Whole-cell proteome of Anaerobutyricum hallii DSM 3353 in fructose culture [1-200 of 400]

Anaerobutyricum hallii is a gut bacterium that makes butyrate from sugars and also from lactate plus acetate. It was cultured anaerobically on its own in YCFA medium containing fructose. Pellet proteins were measured by gel-based label-free mass spectrometry and identified against a database of human gut microbiome species.

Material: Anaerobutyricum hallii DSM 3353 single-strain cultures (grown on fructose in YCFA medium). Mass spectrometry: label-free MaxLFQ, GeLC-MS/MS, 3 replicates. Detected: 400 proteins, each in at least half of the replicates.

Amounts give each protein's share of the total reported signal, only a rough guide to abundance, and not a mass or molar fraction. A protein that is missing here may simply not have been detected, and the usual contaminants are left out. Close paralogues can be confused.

WP_005346657.1 ketol-acid reductoisomerase  5.5%
WP_096241211.1 elongation factor Tu  5.1%
WP_021906452.1 electron transfer flavoprotein subunit beta/FixA family protein  3.4%
WP_096238951.1 enoyl-CoA hydratase  3.2%
WP_096239574.1 bifunctional 4-hydroxy-3-methylbut-2-enyl diphosphate reductase/30S ribosomal protein S1  3.1%
WP_096239467.1 NADP-specific glutamate dehydrogenase  1.5%
WP_096241090.1 50S ribosomal protein L10  1.4%
WP_096239004.1 glycerol kinase GlpK  1.4%
WP_096239055.1 6-phosphofructokinase  1.2%
WP_096241399.1 6,7-dimethyl-8-ribityllumazine synthase  1.1%
WP_096239028.1 pyruvate:ferredoxin (flavodoxin) oxidoreductase  1.1%
WP_096239083.1 class II fructose-1,6-bisphosphate aldolase  1.1%
WP_096239601.1 dihydroxyacetone kinase subunit DhaK  1.1%
WP_096241303.1 propanediol/glycerol family dehydratase large subunit  1%
WP_096239088.1 ABC transporter substrate-binding protein  0.69%
WP_096239530.1 PTS mannose transporter subunit IIAB  0.62%
WP_096241125.1 50S ribosomal protein L6  0.61%
WP_096239363.1 ATP-dependent Clp endopeptidase proteolytic subunit ClpP  0.6%
WP_096241401.1 bifunctional diaminohydroxyphosphoribosylaminopyrimidine deaminase/5-amino-6-(5-phosphoribosylamino)uracil reductase RibD  0.55%
WP_096241400.1 GTP cyclohydrolase II  0.55%
WP_096241115.1 DNA-directed RNA polymerase subunit alpha  0.51%
WP_096240966.1 phosphoribosylaminoimidazolesuccinocarboxamide synthase  0.51%
WP_096241215.1 transketolase family protein  0.5%
WP_005344954.1 30S ribosomal protein S7  0.43%
WP_096238934.1 cytidylate kinase-like family protein  0.41%
WP_096241302.1 propanediol/glycerol family dehydratase medium subunit  0.41%
WP_096241194.1 pyruvate kinase  0.41%
WP_021907780.1 glucose-6-phosphate isomerase  0.41%
WP_096241301.1 diol dehydratase small subunit  0.39%
WP_096240845.1 4-hydroxy-tetrahydrodipicolinate synthase  0.39%
WP_096239481.1 ABC transporter substrate-binding protein  0.35%
WP_096241126.1 30S ribosomal protein S8  0.34%
WP_096240445.1 amino acid ABC transporter ATP-binding protein  0.34%
WP_021907829.1 50S ribosomal protein L2  0.31%
WP_096239531.1 PTS mannose/fructose/sorbose transporter family subunit IID  0.3%
WP_096240742.1 phosphoenolpyruvate--protein phosphotransferase  0.26%
WP_096240734.1 phosphoribosylformylglycinamidine cyclo-ligase  0.26%
WP_096239108.1 glutamine--fructose-6-phosphate transaminase (isomerizing)  0.25%
WP_096239362.1 trigger factor  0.25%
WP_096241122.1 NAD(P)/FAD-dependent oxidoreductase  0.24%
WP_096238961.1 single-stranded DNA-binding protein  0.24%
WP_096239422.1 rubrerythrin family protein  0.24%
WP_096240912.1 threonine synthase  0.24%
WP_096239812.1 FprA family A-type flavoprotein  0.23%
WP_096241174.1 substrate-binding domain-containing protein  0.22%
WP_096239402.1 acetate kinase  0.21%
WP_096239056.1 iron-containing alcohol dehydrogenase  0.21%
WP_021908208.1 4Fe-4S dicluster domain-containing protein  0.2%
WP_096239069.1 1-phosphofructokinase  0.19%
WP_096238955.1 butyryl-CoA:acetate CoA-transferase  0.19%
WP_096240846.1 histidine--tRNA ligase  0.19%
WP_096241377.1 glucose-1-phosphate adenylyltransferase subunit GlgD  0.19%
WP_021907411.1 Mrp/NBP35 family ATP-binding protein  0.18%
WP_021907833.1 50S ribosomal protein L29  0.18%
WP_096238846.1 Fe-S-containing hydro-lyase  0.18%
WP_005347536.1 30S ribosomal protein S17  0.15%
WP_096241140.1 F0F1 ATP synthase subunit alpha  0.15%
WP_096240864.1 hydratase  0.15%
WP_022170698.1 ribose-phosphate pyrophosphokinase  0.15%
WP_096239177.1 diaminopimelate dehydrogenase  0.15%
WP_096239391.1 LL-diaminopimelate aminotransferase  0.15%
WP_096239677.1 transporter substrate-binding domain-containing protein  0.15%
WP_096240406.1 molecular chaperone DnaJ  0.14%
WP_096240841.1 NADP-dependent isocitrate dehydrogenase  0.14%
WP_021907074.1 BMC domain-containing protein  0.14%
WP_096239112.1 branched-chain amino acid aminotransferase  0.14%
WP_005349454.1 glucose-1-phosphate adenylyltransferase  0.14%
WP_096239214.1 shikimate dehydrogenase  0.14%
WP_096241283.1 phosphate acetyltransferase  0.14%
WP_096240487.1 NADPH-dependent glutamate synthase  0.14%
WP_096239077.1 pantoate--beta-alanine ligase  0.14%
WP_096239064.1 hypothetical protein  0.13%
WP_096239413.1 DUF4366 domain-containing protein  0.13%
WP_096239503.1 molybdopterin-dependent oxidoreductase  0.13%
WP_021908347.1 riboflavin synthase  0.13%
WP_096241521.1 HPr(Ser) kinase/phosphatase  0.12%
WP_096239080.1 proline--tRNA ligase  0.12%
WP_096239185.1 ABC transporter substrate-binding protein  0.12%
WP_096241217.1 cysteine desulfurase NifS  0.12%
WP_096240386.1 hypothetical protein  0.12%
WP_096239890.1 electron transport complex subunit RsxC  0.12%
WP_096241216.1 transketolase  0.12%
WP_096241314.1 Ig-like domain-containing protein  0.12%
WP_096240996.1 glutamine-hydrolyzing GMP synthase  0.12%
WP_021907271.1 basic amino acid ABC transporter substrate-binding protein  0.11%
WP_096239610.1 transcription termination/antitermination protein NusA  0.11%
WP_005344640.1 30S ribosomal protein S9  0.11%
WP_096240525.1 cysteine--tRNA ligase  0.11%
WP_096241244.1 UDP-galactopyranose mutase  0.1%
WP_096241138.1 F0F1 ATP synthase subunit beta  0.1%
WP_096239332.1 aminotransferase  0.1%
WP_096239564.1 elongation factor G  0.1%
WP_096241574.1 glycine--tRNA ligase  0.1%
WP_096239284.1 methionyl-tRNA formyltransferase  0.1%
WP_096239679.1 amino acid ABC transporter ATP-binding protein  0.099%
WP_096239596.1 alanine--tRNA ligase  0.097%
WP_096241644.1 tRNA (N6-isopentenyl adenosine(37)-C2)-methylthiotransferase MiaB  0.093%
WP_096240718.1 carboxyl transferase  0.089%
WP_096240489.1 glutamine--tRNA ligase/YqeY domain fusion protein  0.089%
WP_096240414.1 30S ribosomal protein S20  0.086%
WP_096239448.1 acetyl-CoA carboxylase biotin carboxyl carrier protein  0.086%
WP_096241539.1 UDP-N-acetylmuramoyl-L-alanyl-D-glutamate--2,6-diaminopimelate ligase  0.085%
WP_096239258.1 6-phosphofructokinase  0.085%
WP_021907073.1 NADH dehydrogenase  0.083%
WP_021908301.1 glucose-1-phosphate thymidylyltransferase RfbA  0.08%
WP_096241404.1 50S ribosomal protein L9  0.08%
WP_096239584.1 pyridoxal phosphate-dependent aminotransferase  0.079%
WP_021906997.1 tyrosine--tRNA ligase  0.079%
WP_096239081.1 phospho-sugar mutase  0.078%
WP_096240551.1 chaperonin GroEL  0.077%
WP_096239118.1 ABC transporter substrate-binding protein  0.075%
WP_096239873.1 glutamine synthetase type III  0.075%
WP_055299508.1 CdaR family transcriptional regulator  0.073%
WP_096239098.1 peptide chain release factor 1  0.073%
WP_021906775.1 citrate/2-methylcitrate synthase  0.073%
WP_096239110.1 DegV family protein  0.072%
WP_096239010.1 threonine--tRNA ligase  0.071%
WP_096239006.1 Asp-tRNA(Asn)/Glu-tRNA(Gln) amidotransferase subunit GatB  0.071%
WP_096239070.1 PTS transporter subunit EIIA  0.069%
WP_096241315.1 hypoxanthine phosphoribosyltransferase  0.069%
WP_096240715.1 oxaloacetate decarboxylase subunit alpha  0.069%
WP_096240733.1 phosphoribosylamine--glycine ligase  0.068%
WP_096239721.1 alanine:cation symporter family protein  0.068%
WP_096240271.1 phosphoribosylformylglycinamidine synthase  0.067%
WP_021906536.1 bifunctional phosphoserine phosphatase/homoserine phosphotransferase ThrH  0.067%
WP_096239089.1 ABC transporter ATP-binding protein  0.066%
WP_096238977.1 precorrin-4 C(11)-methyltransferase  0.066%
WP_096239237.1 ATP-binding cassette domain-containing protein  0.066%
WP_096239078.1 bifunctional phosphopantothenoylcysteine decarboxylase/phosphopantothenate--cysteine ligase CoaBC  0.066%
WP_096239076.1 3-methyl-2-oxobutanoate hydroxymethyltransferase  0.064%
WP_096239578.1 phenylacetate--CoA ligase  0.064%
WP_096241271.1 serine acetyltransferase  0.064%
WP_096240381.1 putative manganese-dependent inorganic diphosphatase  0.064%
WP_096239525.1 nickel-dependent lactate racemase  0.064%
WP_096238916.1 serine--tRNA ligase  0.064%
WP_096239708.1 O-acetylhomoserine aminocarboxypropyltransferase/cysteine synthase  0.061%
WP_096239187.1 cobalamin biosynthesis protein CobW  0.059%
WP_096239063.1 HPr family phosphocarrier protein  0.056%
WP_021907914.1 adenylosuccinate lyase  0.055%
WP_096241428.1 GntR family transcriptional regulator  0.055%
WP_096240228.1 UDP-N-acetylglucosamine pyrophosphorylase  0.054%
WP_096240844.1 4-hydroxy-tetrahydrodipicolinate reductase  0.054%
WP_096241298.1 hypothetical protein  0.054%
WP_096239399.1 homoaconitate hydratase family protein  0.053%
WP_096240239.1 30S ribosomal protein S12 methylthiotransferase RimO  0.053%
WP_096238841.1 DNA polymerase III subunit beta  0.053%
WP_096238914.1 diacylglycerol kinase family lipid kinase  0.053%
WP_096238869.1 aminotransferase class V-fold PLP-dependent enzyme  0.053%
WP_096239576.1 indolepyruvate ferredoxin oxidoreductase subunit alpha  0.052%
WP_096239437.1 redox-sensing transcriptional repressor Rex  0.052%
WP_096240523.1 23S rRNA (guanosine(2251)-2'-O)-methyltransferase RlmB  0.051%
WP_096239021.1 phenylalanine--tRNA ligase subunit beta  0.05%
WP_096239005.1 Asp-tRNA(Asn)/Glu-tRNA(Gln) amidotransferase subunit GatA  0.05%
WP_096238873.1 methionine--tRNA ligase  0.049%
WP_096239404.1 patatin family protein  0.049%
WP_096239280.1 guanylate kinase  0.048%
WP_096241569.1 threonine ammonia-lyase  0.048%
WP_096241300.1 diol dehydratase reactivase subunit alpha  0.047%
WP_096241635.1 dihydroorotate dehydrogenase electron transfer subunit  0.047%
WP_096240481.1 biosynthetic-type acetolactate synthase large subunit  0.047%
WP_096241263.1 Lrp/AsnC family transcriptional regulator  0.047%
WP_096239215.1 type I 3-dehydroquinate dehydratase  0.046%
WP_096238863.1 glutamate--tRNA ligase  0.046%
WP_096241555.1 recombinase RecA  0.045%
WP_021906974.1 sulfate adenylyltransferase subunit CysD  0.045%
WP_096239364.1 ATP-dependent Clp protease ATP-binding subunit ClpX  0.045%
WP_021907474.1 ribosome assembly RNA-binding protein YhbY  0.045%
WP_096239072.1 HIT family protein  0.045%
WP_021908331.1 F0F1 ATP synthase subunit beta  0.044%
WP_096239570.1 thioether cross-link-forming SCIFF peptide maturase  0.044%
WP_096239388.1 carbamoyl-phosphate synthase large subunit  0.044%
WP_096238937.1 hypothetical protein  0.043%
WP_096241378.1 UDP-N-acetylmuramate--L-alanine ligase  0.042%
WP_096240564.1 U32 family peptidase  0.042%
WP_096239875.1 dihydropteroate synthase  0.042%
WP_096240543.1 amidohydrolase  0.041%
WP_096241390.1 hypothetical protein  0.041%
WP_096241545.1 S1 RNA-binding domain-containing protein  0.041%
WP_096240410.1 nucleotide exchange factor GrpE  0.041%
WP_096241507.1 YidC/Oxa1 family membrane protein insertase  0.04%
WP_096239349.1 L,D-transpeptidase family protein  0.04%
WP_096240949.1 hypothetical protein  0.04%
WP_096240572.1 ribonuclease J  0.039%
WP_157908600.1 PHP domain-containing protein  0.039%
WP_096241365.1 leucyl aminopeptidase  0.039%
WP_096241359.1 hypothetical protein  0.038%
WP_096238984.1 precorrin-2 C(20)-methyltransferase  0.038%
WP_096239871.1  0.036%
WP_096239577.1 indolepyruvate oxidoreductase subunit beta  0.036%
WP_096241254.1 formate C-acetyltransferase  0.036%
WP_005350001.1 thiamine-binding protein  0.036%
WP_096239487.1 BMP family ABC transporter substrate-binding protein  0.035%
WP_096239412.1 DNA helicase PcrA  0.035%
WP_096240241.1 bifunctional methylenetetrahydrofolate dehydrogenase/methenyltetrahydrofolate cyclohydrolase FolD  0.035%
WP_096239400.1 3-isopropylmalate dehydratase large subunit  0.034%
WP_096240951.1 valine--tRNA ligase  0.033%
WP_096239423.1 signal recognition particle protein  0.033%
WP_096239869.1 LCP family protein  0.033%
WP_096238936.1 adenylyl-sulfate kinase  0.032%
WP_096239188.1  0.032%

Ketol-acid reductoisomerase, an enzyme of branched-chain amino acid synthesis, ranks alongside elongation factor Tu at the top. Butyryl-CoA formation enzymes, a mannose-family PTS, 6-phosphofructokinase and fructose-bisphosphate aldolase are prominent. Glycerol kinase and propanediol/glycerol dehydratase subunits also rank high.